Gallus gallus Acetoacetyl-CoA synthetase (AACS)

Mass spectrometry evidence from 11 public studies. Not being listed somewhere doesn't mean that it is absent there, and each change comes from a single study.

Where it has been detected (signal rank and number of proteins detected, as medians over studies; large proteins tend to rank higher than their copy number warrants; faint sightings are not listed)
DT40 cells [no. 150 of 5100 (2 studies, 140 to 150)]
DF-1 cells [no. 430 of 2800 (1 study)]
brain [no. 710 of 6300 (1 study)]
embryonic fibroblasts [no. 430 of 2300 (1 study)]
bursa of Fabricius (Gallus gallus with Reticuloendotheliosis virus) [no. 740 of 5600 (1 study)]
DF-1 cells (Gallus gallus with Infectious bursal disease virus) [no. 530 of 2900 (1 study)]
chondrogenic micromass culture [no. 1000 of 5900 (1 study)]
liver [no. 1100 of 5300 (1 study)]
upper beak epithelium [no. 760 of 1500 (1 study)]
egg tooth [no. 900 of 1400 (1 study)]
midbrain [no. 3100 of 5800 (1 study)]

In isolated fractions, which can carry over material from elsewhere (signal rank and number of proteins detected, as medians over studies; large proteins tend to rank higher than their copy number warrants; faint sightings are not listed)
DT40 cells, chromatin [no. 260 of 4200 (1 study)]

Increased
day 15 vs day 1 of chondrogenic culture, in chondrogenic micromass cultures from chicken embryonic limb bud chondroprogenitor cells: 2.1x (n=3)
day 6 vs day 1 of chondrogenic culture, in chondrogenic micromass cultures from chicken embryonic limb bud chondroprogenitor cells: 2.2x (n=3)

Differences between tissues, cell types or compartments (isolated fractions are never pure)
migrasomes (collagen) vs cell body, in Gallus gallus embryo cells: 2.3x lower (n=3)
migrasomes (trypsin) vs cell body, in Gallus gallus embryo cells: 2.5x lower (n=2)